# Large ribosomal subunit protein P2 (Rplp2), Rattus norvegicus [P02401]

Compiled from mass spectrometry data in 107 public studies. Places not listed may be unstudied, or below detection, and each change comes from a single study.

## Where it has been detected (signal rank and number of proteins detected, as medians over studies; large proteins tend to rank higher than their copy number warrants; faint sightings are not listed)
  heart primordium  no. 40 of 7200 (1 study)
  primitive heart tube  no. 47 of 7100 (1 study)
  spleen  no. 29 of 2600 (1 study)
  submandibular gland  no. 45 of 4700 (1 study)
  bone marrow mesenchymal stromal cells  no. 86 of 7300 (1 study)
  prostate  no. 94 of 3900 (1 study)
  atrial cardiomyocytes  no. 110 of 4400 (1 study)
  cardiac fibroblasts  no. 91 of 2800 (1 study)
  PC12 cells  no. 120 of 3600 (3 studies, 44 to 580)
  lung  no. 150 of 5100 (3 studies, 120 to 210)
  cortical neurons  no. 160 of 4700 (1 study)
  testis  no. 150 of 3000 (4 studies, 92 to 200)
  cerebellum molecular layer  no. 210 of 5100 (1 study)
  INS-1 832/13 cells  no. 170 of 3200 (1 study)
  RCS cells  no. 180 of 3400 (1 study)
  astrocytes  no. 150 of 2200 (2 studies)
  cerebellar white matter  no. 220 of 4900 (1 study)
  saliva  no. 69 of 360 (1 study)
  skeletal muscle  no. 190 of 2600 (2 studies, 180 to 210)
  liver  no. 210 of 3000 (12 studies, middle half 120 to 310)
  primary hepatocytes  no. 190 of 2200 (1 study)
  ependymal cells  no. 140 of 1100 (1 study)
  kidney  no. 280 of 4000 (6 studies, 150 to 730)
  heart ventricle  no. 220 of 2100 (1 study)
  cardiomyocytes  no. 290 of 3500 (4 studies, 81 to 790)
  colon  no. 210 of 1800 (1 study)
  thymus  no. 320 of 3800 (1 study)
  trigeminal ganglion  no. 390 of 4800 (1 study)
  muscle  no. 230 of 1400 (1 study)
  bronchoalveolar lavage fluid  no. 140 of 470 (1 study)
  C6 cells  no. 230 of 1100 (2 studies, 120 to 340)
  right ventricle  no. 230 of 1000 (1 study)
  spinal cord  no. 620 of 5500 (4 studies, 220 to 980)
  NR8383 cells  no. 550 of 3700 (2 studies, 400 to 700)
  ovary  no. 450 of 2400 (1 study)
  heart  no. 420 of 2100 (14 studies, middle half 350 to 800)
  NR8383 macrophages  no. 370 of 1300 (1 study)
  INS-1 cells  no. 720 of 5000 (1 study)
  hippocampus  no. 700 of 4400 (9 studies, middle half 450 to 1400)
  spinal dorsal horn  no. 440 of 1700 (1 study)
  brain  no. 610 of 3300 (8 studies, middle half 330 to 780)
  visual cortex  no. 500 of 1900 (1 study)
  heart left ventricle  no. 660 of 3300 (5 studies, 290 to 1100)
  INS-1E cells  no. 930 of 6300 (2 studies, 410 to 1500)
  retina  no. 350 of 690 (1 study)
  neocortex  no. 800 of 3300 (1 study)
  neurointermediate lobe of pituitary  no. 1300 of 7400 (2 studies, 930 to 1600)
  medial amygdala  no. 1100 of 4500 (1 study)
  tibialis anterior muscle  no. 430 of 640 (1 study)
  nucleus accumbens  no. 1300 of 5900 (2 studies, 780 to 1800)
  frontal cortex  no. 1400 of 5800 (2 studies, 950 to 1800)
  oligodendrocyte precursor cells  no. 1100 of 3400 (1 study)
  cultured neuronal cells  no. 1500 of 6300 (1 study)
  plantaris muscle  no. 640 of 1100 (1 study)
  medial prefrontal cortex  no. 1300 of 4500 (1 study)
  cardiomyocyte-neuron co-culture  no. 1700 of 2500 (1 study)
  lateral septum  no. 2500 of 3800 (1 study)

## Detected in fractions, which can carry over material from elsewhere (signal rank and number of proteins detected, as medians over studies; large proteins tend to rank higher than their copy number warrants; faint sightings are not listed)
  liver, microsomes  no. 28 of 5400 (1 study)
  spermatids, manchette  no. 62 of 1700 (1 study)
  precision-cut lung slices, culture medium  no. 39 of 220 (1 study)
  NR8383 macrophages, culture medium  no. 110 of 540 (1 study)
  C6 cells, culture medium  no. 120 of 630 (1 study)
  NR8383 cells, culture medium  no. 120 of 450 (1 study)
  INS-1E cells, nucleus  no. 560 of 9300 (1 study)
  spleen, extracellular matrix extract  no. 140 of 480 (1 study)
  brain, synaptic vesicles  no. 370 of 3200 (1 study)
  primary hepatocytes, culture medium  no. 210 of 720 (1 study)
  cardiomyocytes, membranes and myofilaments  no. 340 of 1500 (1 study)
  juxtamedullary renal cortex, depleted of abundant proteins  no. 350 of 1500 (1 study)
  right ventricle, mitochondria  no. 460 of 2500 (1 study)
  INS-1E cells, membranes  no. 910 of 9300 (1 study)
  outer renal cortex, depleted of abundant proteins  no. 380 of 1500 (1 study)
  striatum, membranes  no. 510 of 2400 (1 study)
  INS-1E cells, cytoplasm  no. 1100 of 6800 (1 study)
  hippocampus, synaptoneurosomes  no. 1100 of 3800 (1 study)

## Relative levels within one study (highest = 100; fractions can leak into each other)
  liver 100, spleen 85, heart 43, kidney 40, down to brain 20
  liver 100, testis 56, kidney 51, brain 32
  fractions of INS-1E cells: nucleus 100, cytoplasm 41, membranes 41, whole 20

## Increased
  heart tissue of rats; myocardial infarction vs sham operation, 15 days after operation: 1.5-fold (n=3)

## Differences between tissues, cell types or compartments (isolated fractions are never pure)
  Rattus norvegicus; brain vs liver: 3-fold lower (n=3)
  femoral bone tissue of rats; defect callus with scaffold vs contralateral bone, diabetic rats, 21 days: 1.5-fold higher (n=4)
  Rattus norvegicus INS-1E cells; nucleus vs total lysate: 4.7-fold higher (n=3)
  Rattus norvegicus; kidney vs liver: 2-fold lower (n=3)
  Rattus norvegicus; liver vs brain: 4.7-fold higher (n=8, technical repeats)
  Rattus norvegicus; skeletal muscle vs liver, both fresh frozen: 2.6-fold lower (n=4)
  Rattus norvegicus; testis vs liver, both fresh frozen: 1.9-fold lower (n=4)